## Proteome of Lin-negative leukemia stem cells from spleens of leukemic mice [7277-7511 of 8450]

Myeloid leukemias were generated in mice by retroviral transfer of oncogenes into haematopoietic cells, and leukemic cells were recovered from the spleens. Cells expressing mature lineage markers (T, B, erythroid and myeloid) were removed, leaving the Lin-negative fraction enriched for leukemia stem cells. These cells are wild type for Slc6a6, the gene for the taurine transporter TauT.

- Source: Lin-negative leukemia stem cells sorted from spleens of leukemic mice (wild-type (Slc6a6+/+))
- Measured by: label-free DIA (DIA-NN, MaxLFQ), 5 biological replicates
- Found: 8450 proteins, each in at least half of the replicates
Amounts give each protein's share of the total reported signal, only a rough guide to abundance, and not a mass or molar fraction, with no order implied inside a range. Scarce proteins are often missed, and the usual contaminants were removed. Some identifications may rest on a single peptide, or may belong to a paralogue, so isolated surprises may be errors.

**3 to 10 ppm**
- RIKEN cDNA 2610021A01 gene (2610021A01Rik)
- Serine/threonine-protein kinase LMTK1 (Aatk)
- ATP-binding cassette sub-family D member 2 (Abcd2)
- Protein ABHD15 (Abhd15)
- ArfGAP with coiled-coil, ankyrin repeat and PH domains 3 (Acap3)
- Centrosome-associated protein ALMS1 (Alms1)
- Amphiphysin (Amph)
- Anaphase-promoting complex subunit 11 (Anapc11)
- Ankyrin repeat domain-containing protein 39 (Ankrd39)
- AP-4 complex subunit sigma-1 (Ap4s1)
- Amyloid-beta A4 precursor protein-binding family A member 3 (Apba3)
- ADP-ribosylation factor-like protein 15 (Arl15)
- Armadillo repeat-containing X-linked protein 1 (Armcx1)
- Neutral ceramidase (Asah2)
- Sodium/potassium-transporting ATPase subunit alpha-3 (Atp1a3)
- Copper-transporting ATPase 1 (Atp7a)
- Ataxin-7-like protein 3B (Atxn7l3b)
- Beta-1,4-galactosyltransferase 3 (B4galt3)
- BAG family molecular chaperone regulator 4 (Bag4)
- Ubiquitin carboxyl-terminal hydrolase BAP1 (Bap1)
- Branched-chain-amino-acid aminotransferase, cytosolic (Bcat1)
- BCL-6 corepressor-like protein 1 (Bcorl1)
- Butyrophilin-like protein 10 (Btnl10)
- C2 domain-containing protein 2 (C2cd2)
- C2 calcium-dependent domain-containing 4A (C2cd4a)
- Carbonic anhydrase-related protein (Ca8)
- Calcium/calmodulin-dependent protein kinase type 1 (Camk1)
- Calmodulin-regulated spectrin-associated protein 2 (Camsap2)
- Calpain-5 (Capn5)
- Coiled-coil domain-containing protein 28B (Ccdc28b)
- ADP-ribosyl cyclase/cyclic ADP-ribose hydrolase 1 (Cd38)
- Dual specificity protein phosphatase CDC14A (Cdc14a)
- Cdc42 effector protein 3 (Cdc42ep3)
- Cell division cycle 7-related protein kinase (Cdc7)
- CDAN1-interacting nuclease 1 (Cdin1)
- Cyclin-dependent kinase 19 (Cdk19)
- Cell adhesion molecule CEACAM2 (Ceacam2)
- Chymotrypsin-like elastase family member 1 (Cela1)
- Centrosomal protein of 120 kDa (Cep120)
- Centrosomal protein of 162 kDa (Cep162)
- Centrosomal protein of 68 kDa (Cep68)
- Choline dehydrogenase, mitochondrial (Chdh)
- Cysteine-rich hydrophobic domain-containing protein 2 (Chic2)
- Protein CLN8 (Cln8)
- Cartilage oligomeric matrix protein (Comp)
- Casein kinase I isoform epsilon (Csnk1e)
- CBP80/20-dependent translation initiation factor (Ctif)
- CXXC-type zinc finger protein 5 (Cxxc5)
- Death-associated protein kinase 3 (Dapk3)
- Protein artemis (Dclre1c)
- Deformed epidermal autoregulatory factor 1 homolog (Deaf1)
- Peroxisomal 2,4-dienoyl-CoA reductase [(3E)-enoyl-CoA-producing] (Decr2)
- DENN domain-containing protein 1B (Dennd1b)
- DENN domain-containing protein 3 (Dennd3)
- GATOR1 complex protein DEPDC5 (Depdc5)
- Diacylglycerol kinase epsilon (Dgke)
- Dehydrodolichyl diphosphate synthase complex subunit Dhdds (Dhdds)
- DnaJ homolog subfamily B member 2 (Dnajb2)
- DnaJ homolog subfamily C member 30, mitochondrial (Dnajc30)
- E3 ubiquitin-protein ligase DZIP3 (Dzip3)
- Eosinophil cationic protein 2 (Ear2)
- EH domain-binding protein 1 (Ehbp1)
- Eukaryotic translation initiation factor 2-alpha kinase 1 (Eif2ak1)
- ER membrane protein complex subunit 9 (Emc9)
- Uridylate-specific endoribonuclease (Endou)
- Ectonucleoside triphosphate diphosphohydrolase 4 (Entpd4)
- Epidermal growth factor receptor kinase substrate 8 (Eps8)
- ETS domain-containing transcription factor ERF (Erf)
- Exonuclease 1 (Exo1)
- Coagulation factor V (F5)
- Fatty-acid amide hydrolase 1 (Faah)
- Protein FAM118A (Fam118a)
- Fanconi anemia group B protein homolog (Fancb)
- F-box/LRR-repeat protein 3 (Fbxl3)
- F-box/WD repeat-containing protein 8 (Fbxw8)
- Squalene synthase (Fdft1)
- Ferredoxin-fold anticodon-binding domain-containing protein 1 homolog (Fdxacb1)
- Protein fem-1 homolog C (Fem1c)
- Ribitol 5-phosphate transferase FKRP (Fkrp)
- FLYWCH-type zinc finger-containing protein 1 (Flywch1)
- FLYWCH family member 2 (Flywch2)
- FYVE and coiled-coil domain-containing protein 1 (Fyco1)
- Growth arrest-specific protein 7 (Gas7)
- Zinc finger protein Gfi-1 (Gfi1)
- Vasculin-like protein 1 (Gpbp1l1)
- Glycerophosphocholine phosphodiesterase GPCPD1 (Gpcpd1)
- Glucoside xylosyltransferase 1 (Gxylt1)
- Granzyme C (Gzmc)
- H-2 class II histocompatibility antigen, A-D beta chain (H2-Ab1)
- Histone deacetylase 5 (Hdac5)
- Non-histone chromosomal protein HMG-14 (Hmgn1)
- Protein Hook homolog 1 (Hook1)
- Voltage-gated hydrogen channel 1 (Hvcn1)
- Intercellular adhesion molecule 4 (Icam4)
- Interferon-activable protein 205-A (Ifi205a)
- Intraflagellar transport protein 25 homolog (Ift25)
- Immunoglobulin heavy constant mu (Ighm)
- Interleukin-27 receptor subunit alpha (Il27ra)
- Actin-binding protein IPP (Ipp)
- Centromere protein R (Itgb3bp)
- Inositol 1,4,5-trisphosphate receptor-interacting protein-like 1 (Itpripl1)
- Potassium voltage-gated channel subfamily A member 3 (Kcna3)
- Kelch-like protein 2 (Klhl2)
- Lethal(3)malignant brain tumor-like protein 3 (L3mbtl3)
- Laminin subunit alpha-5 (Lama5)
- tRNA wybutosine-synthesizing protein 4 (Lcmt2)
- Probable D-lactate dehydrogenase, mitochondrial (Ldhd)
- Leukemia inhibitory factor (Lif)
- Ligand of Numb protein X 2 (Lnx2)
- Leucine-rich repeat-containing protein 1 (Lrrc1)
- Protein lyl-1 (Lyl1)
- Myristoylated alanine-rich C-kinase substrate (Marcks)
- MARVEL domain-containing protein 2 (Marveld2)
- Microtubule-associated serine/threonine-protein kinase 4 (Mast4)
- Serine/threonine-protein kinase greatwall (Mastl)
- Membrane-bound transcription factor site-1 protease (Mbtps1)
- Histone-lysine N-methyltransferase MECOM (Mecom)
- Myocyte-specific enhancer factor 2A (Mef2a)
- Methionine aminopeptidase 1D, mitochondrial (Metap1d)
- Probable methyltransferase-like protein 25 (Mettl25)
- Major facilitator superfamily domain-containing protein 8 (Mfsd8)
- Mitoguardin 2 (Miga2)
- Matrix metalloproteinase-9 (Mmp9)
- MAGUK p55 subfamily member 2 (Mpp2)
- Mitochondrial fission regulator 1 (Mtfr1)
- Max-interacting protein 1 (Mxi1)
- Unconventional myosin-VIIa (Myo7a)
- N-alpha-acetyltransferase 60 (Naa60)
- Bifunctional heparan sulfate N-deacetylase/N-sulfotransferase 2 (Ndst2)
- Ninein (Nin)
- Nuclear receptor 2C2-associated protein (Nr2c2ap)
- Neurogranin (Nrgn)
- Nuclear receptor-interacting protein 1 (Nrip1)
- P2X purinoceptor 7 (P2rx7)
- PC-esterase domain-containing protein 1B (Pced1b)
- GPI-specific phospholipase A2-like PGAP3 (Pgap3)
- PHD finger protein 20 (Phf20)
- Phosphatidylinositol 4-kinase type 2-beta (Pi4k2b)
- Phosphatidylinositol N-acetylglucosaminyltransferase subunit P (Pigp)
- Paired immunoglobulin-like type 2 receptor beta (Pilrb)
- Pleckstrin homology domain-containing family M member 1 (Plekhm1)
- Phospholipid phosphatase 2 (Plpp2)
- Polyamine-modulated factor 1 (Pmf1)
- DNA-directed DNA/RNA polymerase mu (Polm)
- Protein phosphatase 1 regulatory subunit 15B (Ppp1r15b)
- Protein phosphatase PTC7 homolog (Pptc7)
- Perforin-1 (Prf1)
- cGMP-dependent protein kinase 1 (Prkg1)
- Prostaglandin E2 receptor EP4 subtype (Ptger4)
- Pyrin and HIN domain-containing protein 1 (Pyhin1)
- Glutamine and serine-rich protein 1 (Qser1)
- Ras-related protein Rab-23 (Rab23)
- Ras-related protein Rab-31 (Rab31)
- Ran-binding protein 17 (Ranbp17)
- Ras-related protein Rap-2a (Rap2a)
- Ras GTPase-activating protein 4 (Rasa4)
- Serine hydrolase RBBP9 (Rbbp9)
- Tumor necrosis factor receptor superfamily member 19L (Relt)
- RE1-silencing transcription factor (Rest)
- Reticulophagy regulator 2 (Retreg2)
- Required for excision 1-B domain-containing protein (Rex1bd)
- E3 ubiquitin-protein ligase RNF138 (Rnf138)
- E3 ubiquitin-protein ligase RNF4 (Rnf4)
- E3 ubiquitin-protein ligase RNF6 (Rnf6)
- Protein rogdi homolog (Rogdi)
- RPA-interacting protein (Rpain)
- Ribosomal protein S6 kinase delta-1 (Rps6kc1)
- GTP-binding protein RAD (Rrad)
- Ribonucleoside-diphosphate reductase subunit M2 B (Rrm2b)
- Protein RUFY3 (Rufy3)
- Sterile alpha motif domain-containing protein 14 (Samd14)
- Protein salvador homolog 1 (Sav1)
- Sterol regulatory element-binding protein cleavage-activating protein (Scap)
- S phase cyclin A-associated protein in the ER (Scaper)
- SH3 domain-binding protein 2 (Sh3bp2)
- SUMO-interacting motif-containing protein 1 (Simc1)
- NAD-dependent protein lipoamidase sirtuin-4, mitochondrial (Sirt4)
- Monocarboxylate transporter 2 (Slc16a7)
- Brain mitochondrial carrier protein 1 (Slc25a14)
- Mitochondrial glycine transporter (Slc25a38)
- Solute carrier family 49 member 4 (Slc49a4)
- Anion exchange protein 2 (Slc4a2)
- Schlafen family member 1 (Slfn1)
- Schlafen family member 2 (Slfn2)
- Protein SLX4IP (Slx4ip)
- Mothers against decapentaplegic homolog 3 (Smad3)
- U11/U12 small nuclear ribonucleoprotein 35 kDa protein (Snrnp35)
- Signal transducer and activator of transcription 4 (Stat4)
- SUN domain-containing ossification factor (Suco)
- TATA box-binding protein-associated factor RNA polymerase I subunit D (Taf1d)
- Protein TALPID3 (Talpid3)
- Threonine aspartase 1 (Tasp1)
- TBC1 domain family member 20 (Tbc1d20)
- Telomerase protein component 1 (Tep1)
- Transcription factor EB (Tfeb)
- Fructose-2,6-bisphosphatase TIGAR (Tigar)
- Tigger transposable element-derived protein 2 (Tigd2)
- TM2 domain-containing protein 2 (Tm2d2)
- Transmembrane channel-like protein 6 (Tmc6)
- Transmembrane protein 231 (Tmem231)
- Transmembrane protein 94 (Tmem94)
- Poly [ADP-ribose] polymerase tankyrase-1 (Tnks)
- TOG array regulator of axonemal microtubules protein 1 (Togaram1)
- Thiopurine S-methyltransferase (Tpmt)
- TNF receptor-associated factor 4 (Traf4)
- tRNA (adenine(37)-N6)-methyltransferase (Trmo)
- Tetratricopeptide repeat protein 39B (Ttc39b)
- E3 ubiquitin-protein ligase E3D (Ube3d)
- Dicarboxylate carrier UCP2 (Ucp2)
- Ubiquitin-related modifier 1 (Urm1)
- Ubiquitin carboxyl-terminal hydrolase 46 (Usp46)
- U3 small nucleolar RNA-associated protein 14 homolog B (Utp14b)
- Tubulinyl-Tyr carboxypeptidase 1 (Vash1)
- von Hippel-Lindau disease tumor suppressor (Vhl)
- Vomeronasal type-1 receptor (Vmn1r214)
- WASP homolog-associated protein with actin, membranes and microtubules (Whamm)
- E3 ubiquitin-protein ligase XIAP (Xiap)
- Xylosyltransferase 1 (Xylt1)
- Ubiquitin thioesterase OTU1 (Yod1)
- Zinc finger and BTB domain-containing 40 (Zbtb40)
- Zinc finger and BTB domain-containing protein 44 (Zbtb44)
- Palmitoyltransferase ZDHHC7 (Zdhhc7)
- Zinc finger protein 180 (Zfp180)
- Zinc finger protein 446 (Zfp446)
- Zinc finger protein 597 (Zfp597)
- Zinc finger FYVE domain-containing protein 16 (Zfyve16)
- Zinc finger protein with KRAB and SCAN domains 1 (Zkscan1)
- Zinc finger MYND domain-containing protein 19 (Zmynd19)
- Zinc finger protein 318 (Znf318)
- Zinc finger protein 507 (Znf507)
- Zinc finger protein 524 (Znf524)
- Zinc finger protein 652 (Znf652)
- Zinc finger protein 692 (Znf692)
- Zinc finger protein 703 (Znf703)
- U2 small nuclear ribonucleoprotein auxiliary factor 35 kDa subunit-related protein 2-like (Zrsr2-ps1)